PADI2 – Peptidyl arginine deiminase 2, Equus caballus

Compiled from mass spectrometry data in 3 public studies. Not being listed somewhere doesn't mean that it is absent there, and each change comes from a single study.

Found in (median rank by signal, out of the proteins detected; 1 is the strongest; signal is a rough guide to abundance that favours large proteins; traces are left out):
uterine fluid	rank 21 of 360 (1 study)
endometrium	rank 410 of 2000 (1 study)
dental pulp	rank 540 of 880 (1 study)